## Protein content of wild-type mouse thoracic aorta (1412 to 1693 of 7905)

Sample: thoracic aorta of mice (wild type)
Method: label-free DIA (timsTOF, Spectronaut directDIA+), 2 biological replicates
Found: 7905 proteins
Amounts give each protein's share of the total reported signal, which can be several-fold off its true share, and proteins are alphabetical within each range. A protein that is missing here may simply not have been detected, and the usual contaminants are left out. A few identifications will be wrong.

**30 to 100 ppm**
Aars1 [Q8BGQ7]
Abce1 [P61222]
Abhd14b [E9QN99]
Acat2 [Q8CAY6]
Acbd3 [Q8BMP6]
Acot11 [Q8VHQ9]
Acot2 [Q9QYR9]
Acot7 [Q91V12]
Adamtsl5 [D3Z689]
Adrm1 [Q9JKV1]
Adsl [P54822]
Adss1 [P28650]
Afg3l2 [Q8JZQ2]
Alcam [Q61490]
Aldh5a1 [Q8BWF0]
Alox5ap [P30355]
Angptl7 [Q8R1Q3]
Ank3 [G5E8K5]
Ano10 [Q8BH79]
Ap1m1 [P35585]
Aprt [P08030]
Arf6 [P62331]
Arl1 [P61211]
Arpc5l [Q9D898]
Arpin [Q9D0A3]
Art4 [Q9CRA0]
Atad1 [Q9D5T0]
Axl [Q00993]
Bag3 [Q9JLV1]
Bckdha [Q3U3J1]
Bphl [Q8R164]
Cab39 [Q06138]
Cbr4 [Q91VT4]
Ccn5 [Q9Z0G4]
Cd163 [Q2VLH6]
Cdc42bpa [Q3UU96]
Cfi [Q61129]
Chmp4b [Q9D8B3]
Chordc1 [Q9D1P4]
Clip1 [Q922J3]
Cmas [A0A0R4J0B4]
Cnpy2 [Q9QXT0]
Col16a1 [Q8BLX7]
Colec12 [Q8K4Q8]
Cops2 [P61202]
Cops4 [O88544]
Cpe [Q00493]
Cpq [Q9WVJ3]
Creld1 [Q91XD7]
Cryz [P47199]
Csde1 [Q91W50]
Cse1l [Q9ERK4]
Csnk2a1 [Q60737]
Ctps2 [P70303]
Cul4a [Q3TCH7]
Cul4b [A2A432]
Cul5 [Q9D5V5]
Dazap1 [Q9JII5]
Dbi [P31786]
Dctn4 [Q8CBY8]
Dctn5 [Q9QZB9]
Ddah2 [Q99LD8]
Ddr2 [Q62371]
Ddx6 [P54823]
Dek [Q7TNV0]
Dhrs4 [Q99LB2]
Dhrs7b [Q99J47]
Dnaja1 [P63037]
Dnajc10 [Q9DC23]
Dpm1 [O70152]
Dynll1 [P63168]
Echdc1 [Q9D9V3]
Eci2 [Q9WUR2]
Eea1 [Q8BL66]
Eif2a [Q8BJW6]
Eif2s2 [Q99L45]
Eif4b [Q8BGD9]
Emb [P21995]
Emc1 [Q8C7X2]
Enpep [P16406]
Epdr1 [Q99M71]
Ephx2 [P34914]
Erap1 [Q9EQH2]
Erp44 [Q9D1Q6]
Ezr [P26040]
Fabp5 [Q05816]
Farsa [Q8C0C7]
Fbn2 [Q61555]
Fcgrt [Q61559]
Fmo5 [P97872]
Fn3krp [Q8K274]
Fth1 [P09528]
Gbe1 [Q9D6Y9]
Gbp2 [Q9Z0E6]
Get3 [O54984]
Get4 [Q9D1H7]
Gk [Q64516]
Glrx3 [Q9CQM9]
Gm20441 [G3UYJ7]
Gm49804 [A0A3B2W864]
Gmps [Q3THK7]
Gna13 [P27601]
Gps1 [G3UXW9]
Gsk3a [Q2NL51]
Gspt1 [Q8R050]
Gsta3 [P30115]
H2-K1 [P01901]
Hacd3 [Q8K2C9]
Hagh [Q99KB8]
Hcfc1 [Q61191]
Hdhd2 [Q3UGR5]
Hexb [P20060]
Higd1a [Q9JLR9]
Hnmt [Q91VF2]
Hnrnpll [Q921F4]
Hnrnpul1 [Q8VDM6]
Hprt1 [P00493]
Hrg [Q9ESB3]
Hsd17b8 [P50171]
Hsdl2 [Q2TPA8]
Hspa4l [P48722]
Hspb8 [Q9JK92]
Iars1 [Q8BU30]
Ide [Q8CGB9]
Ifitm2 [Q99J93]
Ighv5-6 [A0A075B5Q0]
Ilf3 [Q9Z1X4]
Ipo5 [Q8BKC5]
Islr [Q6GU68]
Itga9 [B8JK39]
Itih4 [A6X935]
Itpa [Q9D892]
Kng2 [Q6S9I0]
Lactb2 [Q99KR3]
Lcp1 [Q61233]
Lrrfip1 [Q3UZ39]
Lxn [P70202]
Lyz2 [P08905]
Magt1 [Q9CQY5]
Mamdc2 [A0A0R4J0J7]
Man2c1 [Q91W89]
Manf [Q9CXI5]
Map1s [Q8C052]
Map2k1 [P31938]
Mbnl1 [Q9JKP5]
Mfsd10 [Q9D2V8]
Mgst3 [Q9CPU4]
Mical2 [Q8BML1]
Micos10 [Q7TNS2]
Mlec [Q6ZQI3]
Mmut [P16332]
Mrgprf [Q8VCJ6]
Mtnd1 [P03888]
Mtx1 [A0A6I8MWZ8]
Mxra8 [Q9DBV4]
Mydgf [Q9CPT4]
Myef2 [Q8C854]
Myl12a [Q6ZWQ9]
Myl4 [P09541]
Nae1 [Q8VBW6]
Naga [Q9QWR8]
Nagk [Q9QZ08]
Nans [Q99J77]
Napa [Q9DB05]
Ndufb6 [Q3UIU2]
Ndufv3 [Q3U422]
Nedd4l [A0A494B953]
Nek9 [Q8K1R7]
Nhlrc2 [Q8BZW8]
Nit1 [Q8VDK1]
Nol7 [Q9D7Z3]
Nomo1 [Q6GQT9]
Npepl1 [Q6NSR8]
Nqo2 [Q9JI75]
Nucks1 [Q80XU3]
Osbp [Q3B7Z2]
Otub1 [Q7TQI3]
P01654 Ig kappa chain V-III region PC 2880/PC 1229
Parp3 [Q3ULW8]
Pcna [P17918]
Pdap1 [Q3UHX2]
Pdhx [Q8BKZ9]
Pdpr [Q7TSQ8]
Pecam1 [Q08481]
Pf4 [Q9Z126]
Pfkl [P12382]
Pgm2 [Q7TSV4]
Pgm3 [Q9CYR6]
Pgrmc2 [Q80UU9]
Pi4ka [E9Q3L2]
Pitrm1 [Q8K411]
Plaa [P27612]
Plcb3 [P51432]
Plin1 [Q8CGN5]
Plpbp [Q9Z2Y8]
Ppic [P30412]
Ppm1a [P49443]
Ppm1b [Q99NF7]
Ppp1ca [P62137]
Ppp1r7 [Q3UM45]
Ppp4c [P97470]
Ppp4r3a [Q6P2K6]
Ppp5c [Q60676]
Prdx6 [Q6GT24]
Prkca [Q4VA93]
Prps2 [Q9CS42]
Prrc1 [Q3UPH1]
Psmd5 [Q8BJY1]
Ptgr2 [Q8VDQ1]
Ptpa [P58389]
Pvalb [P32848]
Rab3a [P63011]
Rbbp4 [Q60972]
Rbm39 [Q8VH51]
Reck [Q9Z0J1]
Rer1 [Q9CQU3]
Rhot1 [Q8BG51]
Rnps1 [Q99M28]
Rpl38 [Q9JJI8]
Rrad [O88667]
Rras2 [P62071]
Sag [P20443]
Sbds [P70122]
Sccpdh [Q8R127]
Scrn1 [Q9CZC8]
Sec23b [Q9D662]
Sec23ip [G3X928]
Sec24c [A0A286YDI8]
Sec62 [Q8BU14]
Septin4 [P28661]
Septin5 [Q9Z2Q6]
Septin6 [Q9R1T4]
Serpinf2 [Q61247]
Sf3b1 [Q99NB9]
Slc3a2 [P10852]
Smyd1 [P97443]
Snrnp200 [Q6P4T2]
Snrnp70 [Q62376]
Snrpa [Q62189]
Snrpb/Snrpn [P27048]
Snx5 [Q9D8U8]
Sparcl1 [P70663]
Spon1 [Q8VCC9]
Steap3 [A0A0R4J1G9]
Stim1 [P70302]
Ston1 [Q8CDJ8]
Strap [Q9Z1Z2]
Strn3 [B2RQS1]
Suclg2 [Q9Z2I8]
Sun1 [Q9D666]
Susd5 [G3UW60]
Syne1 [A0A1L1STC6]
Syne2 [Q6ZWQ0]
Tfam [P40630]
Thbs3 [Q05895]
Thbs4 [Q9Z1T2]
Thnsl2 [Q80W22]
Tjp1 [B9EHJ3]
Tm9sf2 [P58021]
Tmed3 [Q78IS1]
Tmem109 [Q3UBX0]
Tmem33 [Q9CR67]
Tmem65 [Q4VAE3]
Tmsb4x [P20065]
Tnpo1 [Q8BFY9]
Tomm40 [Q9QYA2]
Tpp1 [O89023]
Tpr [Q7M739]
Tra2b [P62996]
Trip6 [Q9Z1Y4]
Tspan9 [Q8BJU2]
Uba5 [Q8VE47]
Ube2n [P61089]
Ube2z [Q3UE37]
Ugdh [O70475]
Uqcrb [Q9D855]
Usp9x [Q4FE56]
Vps26b [Q8C0E2]
Wbp2 [P97765]
Xdh [Q00519]
Xpnpep1 [Q3UE92]
Yars1 [A2A7S7]